DACH1 – Dachshund homolog 1 in Homo sapiens [Q9UI36]

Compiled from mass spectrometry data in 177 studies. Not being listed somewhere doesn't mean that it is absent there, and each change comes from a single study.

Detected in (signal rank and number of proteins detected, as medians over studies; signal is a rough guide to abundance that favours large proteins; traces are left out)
- medulloblastoma tumor [no. 740 of 8300 (1 study)]
- Merkel cell carcinoma xenograft tumor (Homo sapiens with Mus musculus) [no. 900 of 11000 (1 study)]
- medulloblastoma [no. 1100 of 7700 (2 studies, 720 to 1500)]
- embryoid bodies [no. 1100 of 7200 (1 study)]
- intrahepatic cholangiocarcinoma cell lines [no. 710 of 2700 (1 study)]
- OCI-AML2 cells [no. 1200 of 5200 (2 studies, 890 to 1400)]
- WaGa cells (Homo sapiens with Merkel cell polyomavirus) [no. 1100 of 4200 (1 study)]
- PeTa cells [no. 1000 of 3700 (1 study)]
- MOLM-13 cells [no. 1500 of 5800 (3 studies, 810 to 3100)]
- IMR-32 cells [no. 1200 of 3200 (1 study)]
- frontal lobe [no. 1100 of 3000 (1 study)]
- COR-L24 cells [no. 2000 of 8500 (1 study)]
- MKL-1 cells (Homo sapiens with Merkel cell polyomavirus) [no. 1400 of 3900 (1 study)]
- peripheral blood leukemia cells [no. 1700 of 5600 (3 studies, 1100 to 3600)]
- telencephalic organoids [no. 1700 of 5900 (1 study)]
- pluripotent stem cell-derived neurons [no. 1500 of 4100 (1 study)]
- THP-1 cells [no. 1800 of 6100 (7 studies, 480 to 3100)]
- iPSC-derived midbrain progenitor cells [no. 1900 of 6700 (1 study)]
- neural stem cells [no. 2200 of 8400 (2 studies, 1700 to 2600)]
- double-positive cells [no. 1800 of 5800 (1 study)]
- Mast97 cells [no. 2300 of 8700 (1 study)]
- iPSC-derived neuronal cells [no. 2300 of 7600 (1 study)]
- kidney organoids [no. 1700 of 3800 (2 studies, 1700 to 1800)]
- neural progenitor cells [no. 2400 of 7300 (3 studies, 860 to 4400)]
- cerebral organoids [no. 2400 of 6500 (6 studies, 970 to 3800)]
- neural stem cell spheroids [no. 1600 of 2600 (1 study)]
- MAST109 cells [no. 2900 of 8700 (1 study)]
- brain organoids (Homo sapiens with Oropouche virus) [no. 2300 of 5200 (1 study)]
- SK-N-BE(2) cells [no. 2800 of 7600 (1 study)]
- KURAMOCHI cells [no. 2300 of 5100 (1 study)]
- iPSC-derived astrocytes (Homo sapiens with JC polyomavirus) [no. 2900 of 7600 (1 study)]
- SW620 cells [no. 2900 of 7900 (1 study)]
- iPSC-derived neurons [no. 2900 of 7500 (4 studies, 1600 to 5200)]
- neurons [no. 2600 of 5800 (1 study)]
- iPSC-derived neural cells [no. 3200 of 8300 (1 study)]
- stem cell-derived islets [no. 2400 of 4700 (1 study)]
- HAP1 cells [no. 3000 of 7100 (10 studies, middle half 2500 to 3500)]
- patient-derived tumoroids [no. 2900 of 6600 (1 study)]
- peripheral blood AML blasts [no. 2700 of 5500 (1 study)]
- KARPAS-45 cells [no. 2100 of 3400 (1 study)]
- AML cells [no. 2900 of 5700 (1 study)]
- induced neurons [no. 3400 of 7600 (3 studies, 2000 to 5000)]
- SH-SY5Y cells [no. 3400 of 7300 (8 studies, middle half 2400 to 4200)]
- HEK293T cells [no. 3100 of 6200 (25 studies, middle half 2400 to 3500)]
- iPSC-derived cardiomyocytes [no. 3100 of 6000 (1 study)]
- 293T cells [no. 3500 of 7600 (1 study)]
- NB4 cells [no. 3100 of 6000 (1 study)]
- colorectal cancer organoids [no. 3200 of 6200 (1 study)]
- HL-60 cells [no. 3100 of 5700 (3 studies, 3100 to 3300)]
- NBL-S cells [no. 2600 of 3900 (1 study)]
- 293T cells (Homo sapiens with Severe acute respiratory syndrome coronavirus 2) [no. 3600 of 7600 (1 study)]
- Flp-In T-REx 293 cells [no. 3800 of 8300 (1 study)]
- HEK293T cells (Homo sapiens with Severe acute respiratory syndrome coronavirus 2) [no. 3000 of 5200 (1 study)]
- HEK293 cells [no. 3600 of 7200 (19 studies, middle half 2500 to 4800)]
- BE(2)-C cells [no. 3700 of 7400 (1 study)]
- mammary xenograft tumor (Homo sapiens with Mus musculus) [no. 4100 of 8100 (1 study)]
- lentoid bodies [no. 4200 of 8700 (1 study)]
- colorectal adenoma [no. 3300 of 5200 (2 studies, 3000 to 3500)]
- iPSC-derived dopaminergic neurons [no. 4300 of 8800 (1 study)]
- T-REx-293 cells [no. 4300 of 8900 (1 study)]
- MM1 cells [no. 3600 of 5900 (1 study)]
- SD-1 cells [no. 3600 of 5700 (1 study)]
- A549-ACE2 cells [no. 3400 of 5100 (1 study)]
- A549-ACE2 cells (Homo sapiens with Severe acute respiratory syndrome coronavirus 2) [no. 3500 of 5200 (1 study)]
- EOL-1 cells [no. 3700 of 5900 (1 study)]
- embryonic stem cells [no. 4700 of 9300 (2 studies, 3700 to 5700)]
- Kasumi-1 cells [no. 3800 of 5900 (1 study)]
- ML-2 cells [no. 3700 of 5800 (1 study)]
- CD34+ hematopoietic stem/progenitor cells [no. 4300 of 7000 (1 study)]
- OCI-AML5 cells [no. 4000 of 5900 (1 study)]
- HEK293 Flp-In cells [no. 4800 of 8400 (1 study)]
- SW1463 cells [no. 5000 of 8600 (1 study)]
- KBM-7 cells [no. 4700 of 7500 (1 study)]
- TT cells [no. 4900 of 8100 (1 study)]
- pancreatic islets [no. 4600 of 6900 (1 study)]
- MEG-01 cells [no. 4800 of 7400 (1 study)]
- foreskin fibroblasts [no. 5300 of 9000 (1 study)]
- Flp-In 293 cells [no. 4900 of 7700 (1 study)]
- mesenchymal stem cells [no. 5000 of 7500 (1 study)]
- iPSC-derived retinal pigment epithelium [no. 5000 of 7600 (1 study)]
- colon organoids [no. 5200 of 7500 (1 study)]
- Huh7 cells (Homo sapiens with Severe acute respiratory syndrome coronavirus 2) [no. 5300 of 7600 (1 study)]
- Huh7 cells [no. 6000 of 9800 (3 studies, 5300 to 6100)]
- 1321N1 cells [no. 6400 of 11000 (1 study)]

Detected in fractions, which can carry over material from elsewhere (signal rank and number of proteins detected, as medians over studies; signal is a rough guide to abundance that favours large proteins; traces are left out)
- HEK293F cells, nucleus [no. 960 of 5100 (1 study)]
- HEK293 cells, nucleoplasm [no. 860 of 4000 (1 study)]
- glioblastoma cells, mitochondria-associated membranes [no. 1200 of 7500 (1 study)]

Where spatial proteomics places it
- nucleus [NCI-H727 cells, HEK293 cells, iNeurons]
- nucleoplasm [HEK293 cells]

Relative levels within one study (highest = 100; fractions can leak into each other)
- autonomic ganglia cancer cell lines 100, large intestine cancer cell lines 40, ovary cancer cell lines 25, bone cancer cell lines 25, down to kidney cancer cell lines 10
- CAL-51 cells 100, HCC1419 cells 65, MCF7 cells 34, HCC1143 cells 30, down to HCC38 cells 16
- MDA-MB-453 cells 100, HCC1599 cells 36, MDA-MB-468 cells 14, MDA-MB-231 cells 13, down to HCC2157 cells 10
- embryoid bodies 100, foreskin fibroblasts 14, induced pluripotent stem cells 11
- embryoid bodies 100, foreskin fibroblasts 42, embryonic stem cells 32
- OCI-AML2 cells 100, MOLM-13 cells 98, THP-1 cells 70, HL-60 cells 26, down to PLB-985 cells 5
- MHH-CALL-3 cells 100, KARPAS-45 cells 70, 697 cells 56, COG-LL-402h cells 30, down to COG-LL-356h cells 2
- COR-L24 cells 100, TT cells 12, SU.86.86 cells 1
- SK-N-AS cells 100, HEK293T cells 57, Jurkat cells 11, CAL-33 cells 5
- HEK293T cells 100, U2OS cells 6, HCT116 cells 5, RPE1 cells 5
- KURAMOCHI cells 100, IGROV1 cells 14
- fractions of neural stem cells: nucleus 100, whole 27, cytosol 7
- NOMO-1 cells 100, K562 cells 10

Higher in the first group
- day 25 vs day 0 of differentiation, in human cerebral organoids derived from stem cells: 1.8x (n=4)
- 14 days of differentiation (PBS) vs undifferentiated, in human neural stem cells differentiated in culture for 14 days vs human neural stem cells in culture: 1.9x (n=3)
- embryoid bodies vs iPSCs, in embryoid bodies differentiated from human hi12 iPSCs vs human hi12 induced pluripotent stem cells: 8.7x (n=3)
- embryoid body differentiation vs undifferentiated stem cells, in embryoid bodies differentiated from human H9 embryonic stem cells vs human H9 embryonic stem cells: 3.1x (n=3)
- L444P GCase overexpression vs empty vector, in human Flp-In T-REx HEK293 cells inducibly expressing V5-FLAG-tagged GCase or empty vector: 1.3x (n=2)
- chronic heat stress 39 °C for 1 day vs 37 °C, wild type, in human HEK293T cells: 2.2x (n=3)
- chronic heat stress 39 °C for 4 days vs 37 °C, wild type, in human HEK293T cells: 1.8x (n=3)
- Ngn2-induced neurons (18 days) vs hiPSCs, in human hiPSC-derived Ngn2-induced neurons vs human hiPSCs: 43x (n=2)
- day 1 vs day 0 of neuronal differentiation, in H9 human embryonic stem cells differentiating into induced neurons by NGN2 induction: 1.8x (n=2)
- day 2 vs day 0 of neuronal differentiation, in H9 human embryonic stem cells differentiating into induced neurons by NGN2 induction: 4.1x (n=2)
- day 4 vs day 0 of neuronal differentiation, in H9 human embryonic stem cells differentiating into induced neurons by NGN2 induction: 7.5x (n=2)
- day 6 vs day 0 of neuronal differentiation, in H9 human embryonic stem cells differentiating into induced neurons by NGN2 induction: 10x (n=2); this study has 3 more such comparisons
- day 7 of neuronal induction vs undifferentiated iPSCs, in human iPSC-derived cells carrying doxycycline-inducible NGN2, cultured feeder-free: quantified only in Day 7 neurons (n=3)
- day 14 of neuronal induction vs undifferentiated iPSCs, in human iPSC-derived cells carrying doxycycline-inducible NGN2, cultured feeder-free: quantified only in Day 14 neurons (n=3)
- day 3 of neuronal differentiation vs undifferentiated iPSCs, in human KOLF2.1J iPSCs differentiated into neurons in culture: quantified only in day 3 (n=5)
- day 7 of neuronal differentiation vs undifferentiated iPSCs, in human KOLF2.1J iPSCs differentiated into neurons in culture: quantified only in day 7 (n=5)
- day 10 of neuronal differentiation vs undifferentiated iPSCs, in human KOLF2.1J iPSCs differentiated into neurons in culture: quantified only in day 10 (n=5)
- day 14 of neuronal differentiation vs undifferentiated iPSCs, in human KOLF2.1J iPSCs differentiated into neurons in culture: quantified only in day 14 (n=5); this study has 2 more such comparisons
- day 5 vs day 0 of doxycycline-induced NGN3 differentiation, in human NGN3-inducible iPSC-derived neurons (NGN3m line) differentiated in culture: quantified only in Day 5 (n=3)
- TA shRNA knockdown vs wild type (10 days), in human MKL-1 Merkel cell carcinoma cells: 1.5x (n=3)
- wild-type COX4I1 cDNA vs empty vector, in mitochondria isolated from COX4I1-knockout human MOLM-13 leukemia cells: 1.4x (n=3)
- day 21 neural stem cells vs day 0 iPSCs, in 3D neural stem cell spheroids derived from human SBAD2 iPSCs by neural induction vs human SBAD2 induced pluripotent stem cells: quantified only in D21 control (n=5)
- day 3 vs day 0 of neuronal induction, 2D culture, in human ReNcell neural stem cells differentiated into neurons: 2.6x (n=2)
- day 3 vs day 0 of neuronal induction, 3D culture, in human ReNcell neural stem cells differentiated into neurons: 1.6x (n=2)
- differentiated vs undifferentiated, wild type, in human SH-SY5Y neuroblastoma cells: quantified only in Diff WT (n=3)
- retinoic acid in 10% FBS for 6 days vs undifferentiated, in human SH-SY5Y neuroblastoma cells: 4.3x (n=3)
- retinoic acid then retinoic acid plus TPA in 10% FBS for 6 days vs undifferentiated, in human SH-SY5Y neuroblastoma cells: 2.1x (n=3)
- retinoic acid in 3% FBS for 6 days vs undifferentiated, in human SH-SY5Y neuroblastoma cells: 7.8x (n=3)
- retinoic acid then retinoic acid plus TPA in 3% FBS for 6 days vs undifferentiated, in human SH-SY5Y neuroblastoma cells: 3.2x (n=3)
- 3% FBS vs 10% FBS, both with retinoic acid for 6 days, in human SH-SY5Y neuroblastoma cells: 1.8x (n=3)
- MPP8 knockout vs non-targeting control, in human SK-N-BE2 neuroblastoma cells expressing Cas9: 1.7x (n=3)
- 4 days vs 0 min of differentiation, in human pluripotent stem cells differentiating into cerebral organoids: 4x (n=4)
- 8 days vs 0 min of differentiation, in human pluripotent stem cells differentiating into cerebral organoids: 6.4x (n=4)

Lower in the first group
- adrenocortical tumour vs normal adrenal tissue, in adrenal gland tissue from children: 2.2x (n=32)
- differentiated cells vs stem cells, in differentiated epithelial cells of human colon organoids grown in vitro vs stem cells of human colon organoids grown in vitro: 1.9x (n=3)
- hypoxia (1% O2, 1 week) vs normoxia (21% O2), in human HEK293 wild-type cells: 4.9x (n=3)
- AIFM1 knockout vs wild type, in AIFM1 complex size-exclusion fractions (100-200 kDa) of lysates from human HEK293T cells: quantified only in Wild type (n=4)
- PHLDA1 silencing vs control shRNA, in human IMR-32 neuroblastoma cells stably transduced with shRNA lentivirus: 2x (n=5)
- H1N1 (MOI 5, 48 h) vs mock infection, in human iPSC-derived (KOLF2.1J) neurons differentiated for 21 days: 1.6x (n=3)
- H1N1 (MOI 5, 5 days) vs mock infection, in human iPSC-derived (KOLF2.1J) neurons differentiated for 21 days: 2x (n=3)
- day 120 vs day 40 in hSYN1::dTomato+ neurons, in hSYN1::dTomato-positive cells FACS-sorted from telencephalic organoids grown from human H9 dual reporter stem cells: 1.3x (n=3)
- 12 h after enzymatic dissociation vs undissociated monolayer, in human induced pluripotent stem cell-derived retinal pigment epithelium monolayers: 1.4x (n=3)
- hypoxia vs normoxia, both at pH 7.4, in human SW1222 colorectal cancer cells: 2.1x (n=3)
- hypoxia vs normoxia, both at pH 6.4, in human SW1222 colorectal cancer cells: 2.2x (n=3)
- acidic pH 6.4 vs pH 7.4, both in hypoxia, in human SW1222 colorectal cancer cells: 2.1x (n=3)
- SW620 vs SW480 cells, in human SW620 colorectal adenocarcinoma cells vs human SW480 colorectal adenocarcinoma cells: 2.1x (n=3)
- day 60 vs day 40, in intact dorsal forebrain-enriched telencephalic organoids grown from human H9 embryonic stem cells: 1.4x (n=3)
- day 90 vs day 60, in intact dorsal forebrain-enriched telencephalic organoids grown from human H9 embryonic stem cells: 1.4x (n=3)
- PMA-differentiated M0 macrophages vs undifferentiated THP-1 monocytes, in PMA-differentiated human THP-1 macrophages vs human THP-1 cells: quantified only in THP-1 monocytes (n=3)
- temozolomide for 21 days vs untreated, in human U251 glioblastoma cells under continuous temozolomide treatment: 2.2x (n=5)
- etoposide-resistant WERI-ETOR vs parental WERI-RB1, in human WERI-RB1 retinoblastoma cells: quantified only in WERI-RB1 (n=5)

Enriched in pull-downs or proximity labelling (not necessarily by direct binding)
- modified AMANZI A RNA pull-down vs sense control RNA pull-down, in RNA pull-downs from nuclear extract of human cultured cells: 2.1x (n=3)
- XIST RNA FISH+ labeling vs control, in streptavidin pull-downs of biotinylated proteins from fixed human cultured cells: 2.2x (n=3)
- full-length RNPS1-TurboID vs NLS-TurboID control, in streptavidin pull-downs of biotinylated proteins from human HEK293 Flp-In T-REx cells expressing FLAG-TurboID constructs: quantified only in RNPS1 full-length (n=4)
- RNPS1 C-terminal deletion-TurboID vs NLS-TurboID control, in streptavidin pull-downs of biotinylated proteins from human HEK293 Flp-In T-REx cells expressing FLAG-TurboID constructs: quantified only in RNPS1 DelC (n=4)
- EHMT2-BirA*Flag pull-down vs BirA*Flag alone, in streptavidin pull-downs from human HEK293 cells: 14x (n=3)
- BirA-RAD18 vs BirA control, both UV-exposed with biotin, in streptavidin pull-downs from human HEK-293 cells expressing AP-ubiquitin and BirA constructs: 2.4x (n=3)
- AMP-Rlig1 pull-down vs bead control, unstressed cells, in pull-downs with recombinant AMP-Rlig1 from lysates of human HEK293 Rlig1-knockout cells vs pull-downs with beads alone from lysates of human HEK293 Rlig1-knockout cells: quantified only in AMP-Rlig1 (n=3)
- GlcNAz labeling vs no GlcNAz, in GlcNAz click-chemistry pull-downs from human HEK293T cells: 9x (n=3)
- MAFG miniTurbo pull-down (DMSO) vs NLS-miniTurbo control, in streptavidin pull-downs of biotinylated proteins from human HEK293T cells expressing miniTurbo fusions: 22x (n=2)
- ZNF746 miniTurbo pull-down (DMSO) vs NLS-miniTurbo control, in streptavidin pull-downs of biotinylated proteins from human HEK293T cells expressing miniTurbo fusions: 3x (n=3)
- C/EBPα p42-BirA vs BirA alone, in neutravidin pull-downs of biotinylated proteins from human NB4 cells expressing BirA ligase: 24x (n=8)
- C/EBPα p30-BirA vs BirA alone, in neutravidin pull-downs of biotinylated proteins from human NB4 cells expressing BirA ligase: 11x (n=4)

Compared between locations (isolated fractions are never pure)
- nuclear fraction vs cytoplasmic fraction, in Homo sapiens HEK293F cells: 7.8x higher (n=4)
- neurites vs somata, wild-type ZNF804A, in Homo sapiens iPSC-derived cortical neurons: 2.4x lower (n=5)
- KURAMOCHI vs OVSAHO cells, in Homo sapiens: 7.2x higher (n=6)
- KURAMOCHI vs CAOV3 cells, in Homo sapiens: quantified only in KURAMOCHI (n=6)
- nucleus vs whole cell input, in human neural stem cells: 3.6x higher (n=4)
- nucleus vs cytosol, in human neural stem cells: 9.1x higher (n=4)
- hSYN1::dTomato+ neurons vs SOX2::EGFP+ progenitors at day 40, in Homo sapiens: 3.4x lower (n=3)
- hSYN1::dTomato+ neurons vs SOX2::EGFP+ progenitors at day 60, in Homo sapiens: 5x lower (n=3)
- hSYN1::dTomato+ neurons vs SOX2::EGFP+ progenitors at day 90, in Homo sapiens: 3.8x lower (n=3)
- hSYN1::dTomato+ neurons vs SOX2::EGFP+ progenitors at day 120, in Homo sapiens: 1.8x lower (n=3)

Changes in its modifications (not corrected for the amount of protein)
- K232 acetylation (Q9UI36): HDAC3 knockout with catalytically inactive HDAC3 vs wild type, in human HAP1 cells: 1.5x lower (n=3)
- S493 phosphorylation (Q9UI36): 10% serum (10 min) vs untreated, in human BT-474 cells: 10x higher (n=4)
- S515 and/or S518 phosphorylation (Q9UI36): kinase-dead DYRK1A(K188R)-SFB vs wild-type DYRK1A-SFB overexpression, in human RPE-1 retinal pigment epithelial cells: 7.9x higher (n=4)
- S519 phosphorylation (Q9UI36): MRTX1257 (72 h) vs DMSO, in human NCI-H358 lung cancer cells: 2.1x higher (n=4)
- T578 phosphorylation (Q9UI36): glucagon vs vehicle, in human hepatocellular carcinoma cells, phosphopeptide-enriched: 1.9x lower (n=4)
- T582 phosphorylation (Q9UI36): 1 day vs 0 min of differentiation, in human pluripotent stem cells differentiating into cerebral organoids: 1.8x higher (n=4)
- T582 phosphorylation (Q9UI36): 4 days vs 0 min of differentiation, in human pluripotent stem cells differentiating into cerebral organoids: 4.1x higher (n=4)
- T582 phosphorylation (Q9UI36): 8 days vs 0 min of differentiation, in human pluripotent stem cells differentiating into cerebral organoids: 5.1x higher (n=4)